Title: Mus musculus Camk2a, Calcium/calmodulin-dependent protein kinase type II subunit alpha

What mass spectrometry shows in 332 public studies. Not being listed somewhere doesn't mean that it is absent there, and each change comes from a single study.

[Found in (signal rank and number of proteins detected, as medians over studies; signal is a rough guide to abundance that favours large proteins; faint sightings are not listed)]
  hippocampal CA pyramidal cell layer: #9 of 3800 (1 study)
  dentate gyrus granule cell layer: #14 of 3700 (1 study)
  forebrain excitatory neurons: #20 of 4700 (1 study)
  hippocampal neurons: #32 of 7300 (2 studies, 28 to 35)
  hippocampus: #24 of 4000 (48 studies, middle half 17 to 50)
  medial prefrontal cortex: #20 of 2400 (1 study)
  motor cortex: #22 of 2100 (1 study)
  prefrontal cortex: #46 of 5600 (4 studies, 33 to 120)
  hippocampal slice culture: #30 of 1800 (1 study)
  corpus callosum: #52 of 5100 (2 studies, 31 to 72)
  cerebral cortex: #50 of 4500 (15 studies, middle half 26 to 77)
  frontal cortex: #49 of 4200 (3 studies, 41 to 180)
  brain: #51 of 4200 (46 studies, middle half 37 to 130)
  hippocampal graft (Homo sapiens with Mus musculus): #70 of 7600 (1 study)
  dentate gyrus: #51 of 3800 (2 studies, 24 to 78)
  striatum: #65 of 4700 (11 studies, middle half 49 to 100)
  caudate putamen: #41 of 1500 (1 study)
  cortex: #58 of 2500 (5 studies, 29 to 1900)
  nucleus accumbens: #56 of 1700 (4 studies, 40 to 400)
  olfactory bulb: #96 of 3600 (3 studies, 83 to 100)
  thalamus: #130 of 5200 (2 studies, 69 to 200)
  cortico-hippocampal neurons: #120 of 3800 (1 study)
  mixed forebrain culture: #120 of 3300 (1 study)
  hypothalamus: #130 of 3600 (8 studies, middle half 110 to 180)
  tendon: #100 of 2300 (1 study)
  medial forebrain bundle: #93 of 1500 (1 study)
  cultured hippocampal neurons: #160 of 4400 (1 study)
  ventral mesencephalon: #110 of 1500 (1 study)
  primary neurons: #230 of 5000 (2 studies, 170 to 300)
  Purkinje cells: #190 of 2600 (1 study)
  forebrain: #260 of 4700 (2 studies, 55 to 460)
  inhibitory forebrain neurons: #240 of 3800 (1 study)
  ventral tegmental area: #310 of 3200 (1 study)
  quadriceps muscle: #350 of 3100 (3 studies, 330 to 900)
  midbrain: #480 of 5100 (1 study)
  triceps brachii muscle: #330 of 2000 (1 study)
  cerebral microvessels: #360 of 2300 (1 study)
  skeletal muscle: #430 of 3200 (17 studies, middle half 280 to 960)
  plantaris muscle: #130 of 300 (1 study)
  C2C12 myotubes: #470 of 3600 (3 studies, 390 to 1500)
  gastrocnemius muscle: #340 of 1800 (7 studies, 140 to 470)
  tibialis anterior muscle: #370 of 1900 (4 studies, 320 to 540)
  cerebellum: #640 of 4500 (10 studies, middle half 560 to 980)
  circle of Willis: #680 of 4000 (1 study)
  rectus femoris muscle: #590 of 2700 (1 study)
  cortical neurons: #850 of 4900 (7 studies, 100 to 2700)
  muscle: #570 of 2200 (2 studies, 210 to 930)
  spinal cord: #700 of 3300 (6 studies, 400 to 1700)
  astrocytes: #1000 of 6800 (2 studies, 650 to 1400)
  microglia: #1100 of 6000 (7 studies, 770 to 3100)
  brain interstitial fluid: #310 of 510 (1 study)
  brainstem: #1100 of 5000 (2 studies, 590 to 1500)
  skeletal muscle fibers: #540 of 1200 (2 studies, 320 to 770)
  cortical neurons (Mus musculus with West Nile virus): #1200 of 4800 (1 study)
  cerebrospinal fluid: #760 of 1800 (5 studies, 89 to 860)
  soleus muscle: #1500 of 4800 (3 studies, 1000 to 1500)
  cardiac outflow tract: #1800 of 6200 (1 study)
  suprachiasmatic nucleus: #900 of 1500 (1 study)
  left ventricle: #1600 of 4800 (3 studies, 1100 to 2500)
  neural retina: #2100 of 6200 (2 studies, 1800 to 2300)
  extensor digitorum longus muscle: #1100 of 1600 (1 study)
  brown adipose tissue: #2000 of 4800 (4 studies, 680 to 4100)
  left atrium: #2100 of 5300 (2 studies, 1100 to 3000)
  heart left ventricle: #1800 of 3700 (2 studies, 1200 to 2300)
  tenocytes: #2300 of 6200 (1 study)
  cardiomyocytes: #1900 of 3900 (2 studies, 910 to 2800)
  right atrium: #2300 of 5500 (2 studies, 1200 to 3300)
  heart: #2100 of 4800 (16 studies, middle half 1700 to 2400)
  retina: #2100 of 4500 (9 studies, middle half 2000 to 2400)
  diaphragm: #2600 of 6100 (1 study)
  brain endothelial cells: #2400 of 4900 (4 studies, 590 to 2800)
  cortical cultures: #2300 of 4200 (1 study)
  right ventricle: #2500 of 4900 (3 studies, 1800 to 2900)
  cortical GFP-negative cells: #2400 of 3900 (2 studies, 2200 to 2500)
  subcutaneous adipose tissue: #3100 of 6200 (2 studies, 1900 to 4300)
  cortical cultures (Mus musculus with Human alphaherpesvirus 1): #2600 of 4100 (1 study)
  muscle-tendon junction: #2400 of 3400 (1 study)
  colon: #4300 of 8800 (1 study)
  spinal cord stem cell cultures: #4700 of 7700 (1 study)

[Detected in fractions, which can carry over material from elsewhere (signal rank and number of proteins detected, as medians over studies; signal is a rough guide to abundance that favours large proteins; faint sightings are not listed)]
  prefrontal cortex, synaptic membranes: #3 of 3100 (1 study)
  hippocampus, P2 membrane fraction: #4 of 2900 (1 study)
  hippocampus, synaptic membranes: #5 of 2900 (1 study)
  cerebral cortex, synaptosomes: #17 of 8100 (1 study)
  hippocampus, cytosol: #18 of 7800 (1 study)
  cerebral cortex, cytosol: #19 of 8200 (1 study)
  hippocampus, synaptosomes: #14 of 4000 (4 studies, 6 to 52)
  hippocampus, plaque penumbra 2: #5 of 440 (1 study)
  striatum, synaptic membranes: #15 of 2700 (2 studies, 8 to 22)
  synaptosomes: #14 of 2300 (2 studies, 10 to 19)
  brain, membranes: #20 of 3900 (3 studies, 16 to 210)
  brain, amyloid plaques: #8 of 610 (1 study)
  cerebral cortex, synaptic fraction: #14 of 1700 (1 study)
  hippocampus, plaque penumbra 1: #7 of 360 (1 study)
  brain, pericentric heterochromatin: #28 of 2800 (1 study)
  forebrain, integral membranes: #26 of 1900 (1 study)
  striatum, extracellular vesicles: #17 of 790 (1 study)
  brain, synaptosomes: #26 of 1800 (1 study)
  brain, synaptic vesicles: #35 of 3100 (1 study)
  striatum synaptosomes, synaptosomes: #32 of 2500 (1 study)
  brain, synaptoneurosomes: #42 of 4300 (1 study)
  hippocampus, FACS-sorted mossy fiber synaptosomes: #33 of 2400 (1 study)
  hippocampus, senile plaques: #12 of 250 (1 study)
  cortical neuron soma, soma: #58 of 5800 (1 study)
  striatum, synaptosomes: #52 of 4300 (2 studies, 49 to 55)
  cortical neuron neurites, neurites: #70 of 4500 (1 study)
  cortical neurons, membranes: #47 of 1900 (1 study)
  hippocampus, autophagic vesicles: #48 of 1800 (1 study)
  brain, mitochondria: #63 of 2700 (2 studies, 39 to 87)
  cerebral cortex, synaptic membranes: #52 of 1100 (1 study)
  brain, nucleus: #63 of 1600 (2 studies, 43 to 83)
  cerebral cortex, synaptoneurosomes: #130 of 5500 (2 studies, 15 to 250)
  brain, extracellular vesicles: #88 of 1700 (4 studies, 61 to 110)
  inferior colliculus, synaptosome-enriched P2 fraction: #160 of 4700 (1 study)
  hippocampus, soluble fraction: #92 of 1500 (1 study)
  skeletal muscle, insoluble fraction: #120 of 1800 (1 study)
  frontal cortex, synaptosomes: #160 of 3000 (1 study)
  striatum, synaptic mitochondria: #97 of 1000 (1 study)
  striatum, crude synaptosomes: #100 of 830 (1 study)
  brain, ribosomes: #81 of 340 (1 study)
  brain, myelin: #110 of 640 (5 studies, 35 to 120)
  brain, mitochondrial-derived vesicles: #98 of 330 (1 study)
  skeletal muscle, myofibrillar fraction: #210 of 1100 (1 study)
  spinal cord, insoluble fraction: #410 of 3800 (1 study)
  skeletal muscle, integral membranes: #230 of 1100 (1 study)
  skeletal muscle, soluble fraction: #400 of 3100 (1 study)
  brain and spinal cord, myelin: #530 of 4400 (1 study)
  cerebellum, synaptic membranes: #440 of 3000 (1 study)
  forebrain excitatory neurons, nucleus: #380 of 2100 (1 study)
  brain microvessels, microvascular fragments: #1200 of 9100 (1 study)
  GT1-7 cells, light organelle pellet: #1000 of 3500 (1 study)
  gastrocnemius muscle, soluble fraction: #1100 of 4300 (1 study)

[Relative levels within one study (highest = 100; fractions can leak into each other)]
  telencephalon 100, heart 38, lung 22, cerebellum 21, down to spleen 15
  brain 100, liver 8, kidney 6
  brain pericentric heterochromatin 100, brain nucleus 43, liver nucleus 1, liver pericentric heterochromatin 1
  microglia 100, BV-2 cells 7
  hippocampus 100, cerebral cortex 60, cerebellum 7
  cortical neurons nucleus 100, cortical oligodendrocytes nucleus 16, cortical microglia nucleus 16
  brain 100, skeletal muscle 15, heart 2, large intestine 1
  septum 100, frontal cortex 90, hippocampus 78, striatum 66, down to cerebellum 11

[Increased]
  brain of C57BL/6J mice; 4 weeks vs 1 week of age: 7.8x (n=9)
  cerebrospinal fluid of 3-month-old C57BL/6J mice; pexidartinib (PLX3397) microglia depletion vs untreated control: 3.4x (n=9)
  neocortex lysate of CD-1 mice; P0 vs E17: 2.1x (n=3)
  primary myoblasts isolated from mouse gastrocnemius muscle and expanded in culture; ERK inhibitor (24 h) vs DMSO: 2.6x (n=3)
  retina of dark-reared C57BL/6J mice at about postnatal day 37; rd10 retinal degeneration vs wild type, both dark-reared: 1.5x (n=4)
  back skin of adult mice; cligosiban vs vehicle gel, both with imiquimod: 1.7x (n=6)

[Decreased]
  splenic CD23+ B cells from mice, purified and stimulated in vitro; TLR9 ligand added vs none, in wild-type B cells stimulated with anti-IgM and anti-CD40: 1.8x (n=4)
  splenic CD23+ B cells from mice, purified and stimulated in vitro; TLR9 ligand added vs none, in Rock1 knockout B cells stimulated with anti-IgM and anti-CD40: 1.8x (n=4)
  cortex and hippocampus of mouse brain; Lamp2a knockout vs wild type: 1.5x (n=3)
  brown adipose tissue of mice; 12 weeks high-fat diet vs chow diet, in wild type: 1.3x (n=4)
  gastrocnemius muscle of adult male mice; COX10 knockout vs wild type: 3x (n=3)
  heart tissue of mice; heterozygous Chchd10 mutant knock-in vs wild type: 1.7x (n=4)
  right ventricle of mice; Pkp2 conditional knockout vs control: 1.8x (n=5)
  striatum of mice; R6/2 vs non-carrier, both with astrocyte-targeted ZFP: 1.9x (n=3)

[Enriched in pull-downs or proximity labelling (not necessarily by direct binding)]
  pull-downs with anti-gephyrin or control binders from cortex and hippocampus lysates of adult C57BL/6J mice vs pull-downs with control IgG from cortex and hippocampus lysates of adult C57BL/6J mice; anti-gephyrin antibody 3B11 pull-down vs control IgG pull-down: 12x (n=3, technical repeats)
  pull-downs with anti-gephyrin or control binders from cortex and hippocampus lysates of adult C57BL/6J mice; anti-gephyrin DARPin-hFc 27F3 pull-down vs control DARPin E3_5-hFc pull-down: 9.2x (n=3, technical repeats)
  pull-downs with anti-gephyrin or control binders from cortex and hippocampus lysates of adult C57BL/6J mice; anti-gephyrin DARPin-hFc 27G2 pull-down vs control DARPin E3_5-hFc pull-down: 14x (n=3, technical repeats)
  immunoprecipitates from brain hemispheres of newborn (P0) mice; anti-MYT1L pull-down vs IgG control, in wild-type mice: 5.9x (n=3)
  immunoprecipitates from brain hemispheres of newborn (P0) mice; anti-MYT1L pull-down vs IgG control, in heterozygous Myt1l mutant mice: 5.9x (n=3)
  immunoprecipitates from brain hemispheres of newborn (P0) mice; anti-MYT1L pull-down vs IgG control, in homozygous Myt1l mutant mice: 7.8x (n=3)
  anti-14-3-3θ pull-downs from cortex of 3-month-old mice vs rabbit IgG control pull-downs from cortex of 3-month-old mice; anti-14-3-3θ pull-down vs rabbit IgG pull-down in Cre control mice: 32x (n=12)
  co-immunoprecipitates from cultured mouse hippocampal neurons (DIV 20); alpha-adducin pull-down vs control IgG: quantified only in adducin bait (n=2)
  anti-FLAG pull-downs from hippocampus of P150 mice; PSD95-FLAG pull-down vs no-FLAG control: 150x (n=3)
  Cplx4 peptide affinity purifications from detergent extracts of adult mouse retina; wild-type Cplx4 peptide pull-down vs SNARE-binding-deficient mutant Cplx4 peptide pull-down: 3.6x (n=6, technical repeats)

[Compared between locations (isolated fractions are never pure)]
  Mus musculus brain; MDVs vs parental mitochondria, PINK1 wild-type: 2.9x lower (n=3)
  Mus musculus brain; MDVs vs parental mitochondria, PINK1 knockout: 4.9x lower (n=3)
  Mus musculus; isolated brain endothelial cells vs full brain tissue: 41x lower (n=4)
  Mus musculus synaptic membranes; cerebellum vs hippocampus, males: 6.9x lower (n=4)
  Mus musculus; cerebellum vs frontal cortex: 8.1x lower (n=8)
  Mus musculus; GFP-positive interneurons vs GFP-negative cells, both sham: 1.6x higher (n=6)
  Mus musculus nucleus; oligodendrocyte nuclei vs neuronal nuclei: 6x lower (n=4)
  Mus musculus; heart vs skeletal muscle: 2x higher (n=4)
  Mus musculus; kidney vs brain: 16x lower (n=2)
  Mus musculus; kidney vs brain: 17x lower (n=2)
  Mus musculus; liver vs brain: 13x lower (n=2)
  myosin-heavy-chain-immunolabeled, laser-microdissected skeletal muscle fibers from soleus and tibialis anterior of wild-type mice; type IIb vs type I fibers: 9.3x higher (n=15)
  myosin-heavy-chain-immunolabeled, laser-microdissected skeletal muscle fibers from soleus and tibialis anterior of wild-type mice; type IIx vs type I fibers: 4.2x higher (n=13)
  myosin-heavy-chain-immunolabeled, laser-microdissected skeletal muscle fibers from soleus and tibialis anterior of wild-type mice; type IIx vs type IIb fibers: 1.8x lower (n=13)
  Mus musculus; telencephalon vs cerebellum: 4.5x higher (n=4)

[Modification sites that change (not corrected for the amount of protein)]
  S234 phosphorylation (P11798): hippocampus of adult male C57BL/6N mice; pilocarpine-induced status epilepticus vs mock treatment, both 24 h after, diazepam given to both: 2x higher (n=4)
  S234 phosphorylation (P11798): striatum of mice; low dose SKF vs vehicle: 21x higher (n=4)
  S257 phosphorylation (P11798): cultured hippocampal neurons from mouse embryos (DIV21); high KCl (56 mM, 5 min) vs low KCl (5.6 mM, 5 min): 2.2x higher (n=4)
  S257 phosphorylation (P11798): hippocampus of adult male C57BL/6N mice; pilocarpine-induced status epilepticus vs mock treatment, both 24 h after, diazepam given to both: 1.4x higher (n=4)
  S272 phosphorylation (P11798): brain (anterior left hemisphere) of mice; P301S (PS19) tauopathy model vs wild type: 3.2x lower (n=4)
  S275 phosphorylation (P11798): brain (anterior left hemisphere) of mice; P301S (PS19) tauopathy model vs wild type: 1.8x lower (n=4)
  S275 phosphorylation (P11798): hippocampus of 4-week-old mice; TrkC D240A;D242A knock-in vs wild type: 1.3x lower (n=4)
  S279 phosphorylation (P11798): cultured hippocampal neurons from mouse embryos (DIV21); high KCl (56 mM, 5 min) vs low KCl (5.6 mM, 5 min): 1.8x higher (n=4)
  S314 phosphorylation (P11798): hippocampus of adult male C57BL/6N mice; pilocarpine-induced status epilepticus vs mock treatment, both 4 h after, diazepam given to both: 1.5x higher (n=4)
  S314 phosphorylation (P11798): hippocampus of adult male C57BL/6N mice; pilocarpine-induced status epilepticus vs mock treatment, both 24 h after, diazepam given to both: 1.7x higher (n=4)
  S449 phosphorylation (P11798): hippocampus of adult male C57BL/6N mice; pilocarpine-induced status epilepticus vs mock treatment, both 24 h after, diazepam given to both: 1.3x higher (n=4)
  T239 phosphorylation (P11798): hippocampus of adult male C57BL/6N mice; pilocarpine-induced status epilepticus vs mock treatment, both 24 h after, diazepam given to both: 5.4x higher (n=4)
  T253 phosphorylation (P11798): cultured hippocampal neurons from mouse embryos (DIV21); high KCl (56 mM, 5 min) vs low KCl (5.6 mM, 5 min): 2.5x higher (n=4)
  T306 phosphorylation (P11798): hippocampus of adult male C57BL/6N mice; pilocarpine-induced status epilepticus vs mock treatment, both 24 h after, diazepam given to both: 1.6x higher (n=4)
  T310 phosphorylation (P11798): hippocampus of adult male C57BL/6N mice; pilocarpine-induced status epilepticus vs mock treatment, both 4 h after, diazepam given to both: 1.5x higher (n=4)
  T310 phosphorylation (P11798): hippocampus of adult male C57BL/6N mice; pilocarpine-induced status epilepticus vs mock treatment, both 24 h after, diazepam given to both: 1.5x higher (n=4)
  T337 phosphorylation (P11798): brain (anterior left hemisphere) of mice; P301S (PS19) tauopathy model vs wild type: 2.4x lower (n=4)
  Y39 phosphorylation (P11798): hippocampus of adult male C57BL/6N mice; pilocarpine-induced status epilepticus vs mock treatment, both 4 h after, diazepam given to both: 1.5x higher (n=4)
  Y39 phosphorylation (P11798): hippocampus of adult male C57BL/6N mice; pilocarpine-induced status epilepticus vs mock treatment, both 24 h after, diazepam given to both: 1.5x higher (n=4)